# Mus musculus Osbpl9, Oxysterol-binding protein-related protein 9 [A2A8Z1]

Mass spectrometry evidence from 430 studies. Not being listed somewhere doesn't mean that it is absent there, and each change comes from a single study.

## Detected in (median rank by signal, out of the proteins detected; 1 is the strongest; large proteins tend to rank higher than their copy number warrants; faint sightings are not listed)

* nucleus pulposus [no. 1100 of 4300 (1 study)]
* C2C12 cells [no. 1300 of 6100 (2 studies, 980 to 1700)]
* kidney glomerulus [no. 1600 of 8800 (1 study)]
* subcutaneous adipose tissue [no. 1600 of 8700 (1 study)]
* preosteoclasts [no. 1400 of 5600 (1 study)]
* glomeruli [no. 1900 of 9700 (1 study)]
* liver endothelial cells [no. 1200 of 4100 (1 study)]
* cultured microglia [no. 1700 of 7000 (1 study)]
* adipose tissue [no. 1700 of 6500 (1 study)]
* podocytes [no. 1600 of 5500 (2 studies, 1400 to 1800)]
* spinal cord macrophages [no. 2000 of 8400 (1 study)]
* muscle stem cells [no. 1800 of 6900 (1 study)]
* calvarial osteoblasts [no. 1600 of 4800 (1 study)]
* spinal cord stem cell cultures [no. 1600 of 4900 (1 study)]
* gonadal white adipocytes [no. 2100 of 7600 (1 study)]
* type II pneumocytes [no. 960 of 1600 (1 study)]
* liver sinusoidal endothelial cells [no. 2000 of 6500 (1 study)]
* bone marrow-derived macrophages [no. 1800 of 5600 (10 studies, middle half 1300 to 2100)]
* mini-oocytes [no. 1900 of 6000 (1 study)]
* gonadal adipose tissue [no. 2000 of 6400 (1 study)]
* epididymal white adipose tissue [no. 1900 of 5500 (4 studies, 1800 to 2900)]
* Hepa 1-6 cells [no. 2000 of 6100 (2 studies, 1100 to 2800)]
* thymus [no. 2300 of 7800 (3 studies, 2100 to 2700)]
* visceral adipose tissue [no. 2000 of 6300 (2 studies, 1700 to 2400)]
* primary myoblasts [no. 2000 of 6000 (1 study)]
* cardiac endothelial cells [no. 1200 of 2100 (1 study)]
* somites [no. 2300 of 7500 (1 study)]
* brain endothelial cells [no. 2100 of 6400 (2 studies, 1600 to 2700)]
* anterior presomitic mesoderm [no. 2300 of 7500 (1 study)]
* B cells [no. 2200 of 6800 (2 studies, 1500 to 2900)]
* full-grown oocytes [no. 1800 of 4200 (1 study)]
* posterior presomitic mesoderm [no. 2300 of 7400 (1 study)]
* testis [no. 2100 of 5900 (7 studies, 1100 to 2300)]
* bone marrow neutrophils [no. 1700 of 4000 (3 studies, 1600 to 2100)]
* midbrain [no. 2000 of 5100 (1 study)]
* lung neutrophils [no. 1700 of 4000 (2 studies, 1600 to 1900)]
* mIMCD-3 cells [no. 2000 of 5100 (2 studies, 1900 to 2000)]
* MH22a cells [no. 2200 of 6300 (1 study)]
* neuroblastoma tumor [no. 2500 of 8200 (2 studies, 1900 to 3200)]
* blood myeloid cells [no. 2200 of 6000 (1 study)]
* quadriceps muscle [no. 1900 of 4700 (2 studies, 1500 to 2300)]
* peritoneal macrophages [no. 2300 of 6800 (1 study)]
* B16 cells [no. 2100 of 5600 (1 study)]
* alveolar macrophages [no. 1800 of 4000 (1 study)]
* cortical astrocytes [no. 2300 of 6500 (1 study)]
* MutuDC cells [no. 2300 of 6400 (1 study)]
* C2C12 myotubes [no. 1800 of 3800 (3 studies, 1600 to 2600)]
* astrocytes [no. 2400 of 6800 (2 studies, 1100 to 3700)]
* iKras PDAC cells [no. 2100 of 5100 (1 study)]
* bEnd.3 cells [no. 2200 of 5300 (2 studies, 1900 to 2400)]
* lung [no. 2300 of 6300 (14 studies, middle half 2000 to 3000)]
* microglia [no. 2300 of 6000 (9 studies, middle half 1900 to 2400)]
* tenocytes [no. 2300 of 6200 (1 study)]
* diaphragm [no. 2300 of 6100 (1 study)]
* thoracic aorta [no. 2700 of 7900 (1 study)]
* cardiac outflow tract [no. 2400 of 6200 (1 study)]
* embryonic fibroblasts [no. 2400 of 6400 (19 studies, middle half 1900 to 3000)]
* pericytes [no. 2200 of 5000 (1 study)]
* dorsal root ganglion [no. 2700 of 7900 (3 studies, 1600 to 2800)]
* brown adipose tissue [no. 2100 of 4700 (7 studies, 1300 to 3100)]
* RAW264.7 cells [no. 2100 of 4500 (2 studies, 760 to 3400)]
* kidney medullary cells [no. 2000 of 4200 (1 study)]
* hippocampal neurons [no. 2600 of 7300 (2 studies)]
* spermatocytes [no. 2600 of 7000 (1 study)]
* cortical neurons (Mus musculus with West Nile virus) [no. 2200 of 4800 (1 study)]
* macrophages [no. 2400 of 5500 (2 studies, 1900 to 2800)]
* LM3 cells [no. 2400 of 5800 (1 study)]
* tibialis anterior muscle [no. 1700 of 3000 (1 study)]
* forepaw [no. 1900 of 3500 (1 study)]
* lung fibroblasts [no. 2700 of 7100 (1 study)]
* reprogrammed hepatocytes [no. 2000 of 3800 (1 study)]
* retinal progenitor cells [no. 2200 of 4700 (1 study)]
* CLU177 cells [no. 2100 of 4100 (1 study)]
* forebrain [no. 2800 of 7600 (1 study)]
* blood progenitor cells [no. 3000 of 8300 (1 study)]
* right atrium [no. 2400 of 5500 (2 studies, 1600 to 3300)]
* bone marrow [no. 2900 of 7600 (2 studies, 2800 to 2900)]
* Hoxb8-derived neutrophils [no. 2100 of 3900 (1 study)]
* spleen [no. 2800 of 7000 (10 studies, middle half 2400 to 3300)]
* round spermatids [no. 2600 of 6100 (2 studies, 2100 to 3200)]
* skeletal muscle [no. 2300 of 4600 (5 studies, 2000 to 3300)]
* subcutaneous white adipose tissue [no. 2600 of 6100 (3 studies, 2200 to 3300)]
* ovary [no. 2800 of 6900 (2 studies, 2500 to 3200)]
* lymph node T cells [no. 2800 of 7000 (1 study)]
* left atrium [no. 2500 of 5300 (2 studies, 1600 to 3300)]
* bone marrow monocytes [no. 2200 of 4100 (1 study)]
* lung adenocarcinoma cells [no. 2600 of 5500 (1 study)]
* 3T3-L1 adipocytes [no. 1900 of 3000 (1 study)]
* small cell lung cancer cells [no. 2600 of 5700 (1 study)]
* fibroblasts [no. 2800 of 6400 (2 studies, 2500 to 3000)]
* glomerulus [no. 2700 of 6100 (3 studies, 2300 to 2900)]
* Th2 cells [no. 3000 of 7200 (2 studies, 2700 to 3200)]
* kidney [no. 2700 of 5800 (17 studies, middle half 2200 to 2900)]
* soleus muscle [no. 2400 of 4800 (3 studies, 2000 to 2800)]
* preCFU-E bone marrow progenitors [no. 2300 of 4400 (1 study)]
* naive CD4+ T cells [no. 2300 of 4200 (2 studies, 2100 to 2400)]
* IMG microglial cells [no. 3100 of 7700 (2 studies, 2200 to 3900)]
* Neuro-2a cells [no. 3000 of 7200 (2 studies, 2900 to 3100)]
* glomerular endothelial cells [no. 2200 of 4000 (1 study)]
* CGR8 cells [no. 2800 of 6000 (1 study)]
* naive CD8+ T cells [no. 2400 of 4700 (2 studies, 1900 to 3000)]
* E0771 cells [no. 2800 of 6000 (1 study)]
* right ventricle [no. 2500 of 4900 (2 studies, 2000 to 3000)]
* CD4+ T cells [no. 3000 of 7100 (6 studies, 2000 to 4500)]
* heart left ventricle [no. 2400 of 4600 (4 studies, 1400 to 2700)]
* embryonic cerebral cortex [no. 2800 of 6200 (2 studies, 2600 to 3000)]
* spleen T cells [no. 2100 of 3300 (1 study)]
* embryo [no. 2600 of 5400 (2 studies, 1700 to 3600)]
* cortical thymic epithelial cells [no. 1900 of 2900 (1 study)]
* B16-F10 cells [no. 3100 of 7400 (1 study)]
* hypothalamus [no. 2800 of 6000 (3 studies, 2100 to 3400)]
* liver [no. 2700 of 5700 (53 studies, middle half 2100 to 3200)]
* neocortex [no. 2600 of 5100 (1 study)]
* small intestine [no. 2800 of 6000 (2 studies, 2500 to 3200)]
* activated CD4+ T cells [no. 2500 of 4600 (2 studies, 2400 to 2600)]
* GT1-7 cells [no. 2200 of 3700 (1 study)]
* pancreatic islets [no. 3100 of 7200 (4 studies, 1600 to 4200)]
* cortical neurons [no. 2800 of 5800 (6 studies, 2600 to 3700)]
* spleen B cells [no. 2800 of 5900 (2 studies, 2700 to 3000)]
* immortalized bone marrow-derived macrophages [no. 2300 of 3900 (4 studies, 1600 to 3200)]
* retina [no. 2800 of 5900 (6 studies, 1900 to 3200)]
* bone marrow-derived dendritic cells [no. 2000 of 2900 (2 studies, 1700 to 2200)]
* bone marrow pro/pre-B cells [no. 2400 of 4200 (1 study)]
* lens [no. 2100 of 3100 (2 studies, 2000 to 2200)]
* primary neurons [no. 3600 of 9200 (1 study)]
* lung tumor [no. 2600 of 5000 (2 studies, 2600 to 2700)]
* stomach [no. 3300 of 7700 (3 studies, 3000 to 3900)]
* bone marrow inflammatory monocytes [no. 3100 of 6700 (1 study)]
* hippocampus [no. 3100 of 6500 (9 studies, middle half 2800 to 3900)]
* LLC cells [no. 2800 of 5500 (1 study)]
* kidney tubules [no. 3000 of 6100 (2 studies, 2800 to 3200)]
* paw skin [no. 3200 of 6900 (2 studies, 3000 to 3400)]
* striatum [no. 3100 of 6500 (5 studies, 2000 to 3300)]
* sciatic nerve [no. 3100 of 6400 (5 studies, 1900 to 3700)]
* cerebellum [no. 3200 of 6700 (4 studies, 2400 to 4500)]
* Y1 cells [no. 2300 of 3400 (1 study)]
* N9 microglia [no. 3100 of 6300 (1 study)]
* activated B cells [no. 3500 of 7800 (2 studies, 2800 to 4200)]
* spermatogonia [no. 3000 of 5900 (2 studies, 3000 to 3100)]
* gastruloids [no. 2800 of 5000 (1 study)]
* NIH-3T3 cells [no. 2800 of 4900 (5 studies, 1900 to 3000)]
* liver-recruited macrophages [no. 2700 of 4600 (1 study)]
* large intestine [no. 3400 of 7300 (1 study)]
* colon [no. 3600 of 8200 (4 studies, 2900 to 4100)]
* alveolar type 2 cells [no. 2500 of 3700 (1 study)]
* gastric epithelial cells [no. 2700 of 4400 (1 study)]
* splenic red pulp macrophages [no. 3200 of 6400 (1 study)]
* mesangial cells [no. 2400 of 3500 (1 study)]
* tendon [no. 2400 of 3600 (1 study)]
* left ventricle [no. 2800 of 4900 (3 studies, 1900 to 3500)]
* heart [no. 2800 of 4900 (13 studies, middle half 2600 to 3400)]
* preMegE bone marrow progenitors [no. 2700 of 4200 (1 study)]
* NSC-34 cells [no. 3300 of 6300 (1 study)]
* thalamus [no. 3900 of 8800 (1 study)]
* brain [no. 3200 of 6100 (23 studies, middle half 2500 to 3800)]
* Hoxb8-derived macrophages [no. 2700 of 4300 (1 study)]
* embryonic stem cells [no. 3000 of 5300 (20 studies, middle half 2800 to 3100)]
* lineage-negative bone marrow cells [no. 2600 of 4000 (1 study)]
* Th17 cells [no. 3200 of 6000 (1 study)]
* pancreatic epithelial cells [no. 3100 of 5400 (1 study)]
* natural killer cells [no. 2900 of 4600 (1 study)]
* blastocyst [no. 2700 of 4200 (1 study)]
* blood basophils [no. 2600 of 3700 (1 study)]
* T-cell blasts [no. 2700 of 4100 (1 study)]
* neural retina [no. 3300 of 6200 (2 studies, 3000 to 3700)]
* hepatocytes [no. 3700 of 7600 (3 studies, 2200 to 4100)]
* embryo head [no. 3600 of 7400 (1 study)]
* T cells [no. 3500 of 6800 (2 studies, 3200 to 3800)]
* BV-2 cells [no. 3300 of 6200 (3 studies, 3000 to 3400)]
* prefrontal cortex [no. 3200 of 5500 (2 studies, 2400 to 3900)]
* aorta [no. 3000 of 4800 (1 study)]
* pancreatic cancer organoids [no. 3100 of 5100 (1 study)]
* intestine [no. 3800 of 7600 (3 studies, 2400 to 4000)]
* circle of Willis [no. 2800 of 4000 (1 study)]
* CD8+ T cells [no. 3600 of 6800 (9 studies, middle half 3300 to 3900)]
* nucleus accumbens [no. 3300 of 5400 (1 study)]
* AML cells [no. 3300 of 5600 (1 study)]
* forebrain excitatory neurons [no. 3100 of 4700 (1 study)]
* cancer-associated fibroblasts [no. 3400 of 5500 (1 study)]
* immortalized macrophages [no. 3200 of 4900 (1 study)]
* cerebral cortex [no. 3800 of 6700 (6 studies, 3200 to 4900)]
* skin fibroblasts [no. 3400 of 5400 (1 study)]
* ML-1 cells [no. 3900 of 7000 (1 study)]
* colon epithelium (Mus musculus with Citrobacter rodentium) [no. 3700 of 6300 (1 study)]
* forearm bone [no. 3700 of 6400 (1 study)]
* pelvis [no. 3700 of 6100 (1 study)]
* Ba/F3 cells [no. 3300 of 4900 (1 study)]
* calvaria [no. 3200 of 4600 (1 study)]
* cytotoxic T cells [no. 3800 of 6700 (4 studies, 3700 to 4300)]
* marginal zone B cells [no. 3300 of 4900 (1 study)]
* splenic marginal zone B cells [no. 3300 of 4900 (1 study)]
* ileum [no. 3800 of 6100 (1 study)]
* proximal colon [no. 3800 of 5900 (1 study)]
* colon epithelial cells [no. 4100 of 6800 (3 studies, 2400 to 4600)]
* pancreas [no. 4300 of 7400 (2 studies)]
* spinal cord neural stem cells [no. 3700 of 5400 (1 study)]
* J774A.1 cells [no. 3900 of 5900 (1 study)]
* head [no. 3900 of 5800 (1 study)]
* distal colon [no. 4000 of 6000 (1 study)]
* femur [no. 4100 of 6200 (1 study)]
* pluripotent stem cells [no. 4300 of 7000 (1 study)]
* γδT17 cells [no. 4100 of 6100 (1 study)]
* mast cells [no. 4400 of 6600 (1 study)]
* hepatoma cells [no. 5200 of 8600 (1 study)]
* pancreatic cancer cells [no. 4700 of 7100 (1 study)]
* intestinal epithelial cells [no. 5000 of 7300 (1 study)]

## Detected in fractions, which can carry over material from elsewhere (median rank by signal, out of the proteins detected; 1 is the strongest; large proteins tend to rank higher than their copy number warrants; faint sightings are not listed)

* C2C12 cells, cytoplasm [no. 770 of 6900 (1 study)]
* gonadal white adipocytes, culture medium [no. 980 of 6900 (1 study)]
* lung, nuclear extract [no. 1500 of 7400 (1 study)]
* brain endothelial cells, extracellular vesicles [no. 1400 of 4900 (1 study)]
* bone marrow, cytoplasm [no. 1700 of 7300 (1 study)]
* bone marrow, membranes [no. 1900 of 8500 (1 study)]
* brain microvessels, microvascular fragments [no. 2000 of 9100 (1 study)]
* kidney, nuclear extract [no. 1800 of 7200 (1 study)]

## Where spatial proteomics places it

* actin-binding proteins (UniProt gives late endosome membrane and Golgi) [cortical neurons]
* cytoplasm [liver]

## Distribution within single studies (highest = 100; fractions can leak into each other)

* cultured microglia 100, BV-2 cells 34, microglia 25
* gonadal adipose tissue 100, subcutaneous white adipose tissue 90, skeletal muscle 86, kidney 79, down to large intestine 48
* fractions of 4T1 cells: large extracellular vesicles 100, blebbisomes 75, small extracellular vesicles 68, 2800 g pellet 45, down to motile vesicles 22

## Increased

* neutrophils differentiated from mouse Hoxb8 cells for 4 days vs mouse Hoxb8 cell-derived progenitors, before differentiation; day 4 neutrophils vs day 0 progenitors, control cells: 3.5-fold (n=3)
* liver of mice; partial hepatectomy vs control: 1.6-fold (n=7)
* sorted blood reticulocytes of mice; Ube2h conditional knockout (Vav1-Cre) vs wild type: 1.6-fold (n=3)
* sorted blood reticulocytes of mice; Maea conditional knockout (Vav1-Cre) vs wild type: 1.4-fold (n=2)
* right ventricle of mice; Pkp2 conditional knockout vs control: 1.5-fold (n=5)

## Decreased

* EpCAM+ colonic epithelial cells sorted from distal colon of C57BL/6 mice; wild-type C. rodentium-attached cells (6 dpi) vs uninfected: 1.6-fold (n=3)
* EpCAM+ colonic epithelial cells sorted from distal colon of C57BL/6 mice; CRM12 C. rodentium-attached cells (6 dpi) vs uninfected: 1.9-fold (n=3)
* mouse embryonic fibroblasts and early iPSC colonies during reprogramming with Yamanaka factors; CYLD-deficient vs wild-type, day 3 of reprogramming: 1.8-fold (n=3)
* mouse embryonic fibroblasts and early iPSC colonies during reprogramming with Yamanaka factors; CYLD-deficient vs wild-type, day 4 of reprogramming: 1.7-fold (n=3)
* mouse CCE embryonic stem cells; wild-type LSD1 rescue vs Lsd1 knockout: 1.3-fold (n=4)
* mouse NIH/3T3 fibroblasts; cycloheximide vs control: 1.6-fold (n=4)
* oocytes isolated from mouse ovaries; postnatal day 15 vs day 10: 1.8-fold (n=6)
* primary hepatocytes isolated from liver of adult male C57BL/6NTac mice and 2D-cultured vs liver of adult male C57BL/6NTac mice; 24 h 2D culture of primary hepatocytes vs whole liver: 2.6-fold (n=8)
* phagosomes isolated from RAW264.7 mouse macrophages; IFN-γ activation vs resting: quantified only in resting (n=3)

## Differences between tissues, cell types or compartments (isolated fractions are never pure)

* extracellular vesicles from mouse 4T1 breast cancer cells; MoVes vs small EVs: 2.3-fold lower (n=3)
* extracellular vesicles from mouse 4T1 breast cancer cells; MoVes vs large EVs: 4.8-fold lower (n=3)
* Mus musculus; dorsal spinal cord vs dorsal root ganglia: 1.8-fold lower (n=6)
* Mus musculus; kidney vs brain: 1.8-fold higher (n=2)
* Mus musculus; kidney vs brain: 1.7-fold higher (n=2)
* Mus musculus nuclear extract; lung vs liver, ZT7: 2.2-fold higher (n=3)
* Mus musculus T-cell blasts; exosomes vs parental cell lysate: 5-fold higher (n=3)

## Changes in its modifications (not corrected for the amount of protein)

* S314 phosphorylation (A2A8Z1): ULK1/ULK2 double knockout mouse embryonic fibroblasts; HBSS starvation (1 h) vs fed DMEM, in ULK1-re-expressing cells: 1.6-fold higher (n=5)
* S314 phosphorylation (A2A8Z1): ULK1/ULK2 double knockout mouse embryonic fibroblasts; human ULK1 re-expression vs vector control, both starved in HBSS: 14-fold higher (n=5)
* S319 phosphorylation (A2A8Z1): mouse 3T3-L1 adipocytes differentiated in culture; chronic insulin vs untreated, both insulin-stimulated: 2.5-fold lower (n=4)
* S324 phosphorylation (A2A8Z1): mouse 3T3-L1 adipocytes differentiated in culture; dexamethasone vs untreated, both unstimulated: 4.2-fold higher (n=4)
* S325 phosphorylation (A2A8Z1): ULK1/ULK2 double knockout mouse embryonic fibroblasts; HBSS starvation (1 h) vs fed DMEM, in ULK1-re-expressing cells: 1.5-fold higher (n=5)
* S326 phosphorylation (A2A8Z1): mouse 3T3-L1 adipocytes differentiated in culture; dexamethasone vs untreated, both insulin-stimulated: 7.2-fold higher (n=4)
* S326 phosphorylation (A2A8Z1): mouse 3T3-L1 adipocytes differentiated in culture; antimycin A vs untreated, both insulin-stimulated: 17-fold higher (n=4)
* S326 phosphorylation (A2A8Z1): mouse 3T3-L1 adipocytes differentiated in culture; antimycin A vs untreated, both unstimulated: 8.1-fold higher (n=4)
* S329 phosphorylation (A2A8Z1): mouse 3T3-L1 adipocytes differentiated in culture; dexamethasone vs untreated, both insulin-stimulated: 7-fold higher (n=4)
* S329 phosphorylation (A2A8Z1): mouse 3T3-L1 adipocytes differentiated in culture; antimycin A vs untreated, both insulin-stimulated: 23-fold higher (n=4)
* S329 phosphorylation (A2A8Z1): mouse 3T3-L1 adipocytes differentiated in culture; dexamethasone vs untreated, both unstimulated: 2.8-fold higher (n=4)
* S329 phosphorylation (A2A8Z1): mouse 3T3-L1 adipocytes differentiated in culture; antimycin A vs untreated, both unstimulated: 6.6-fold higher (n=4)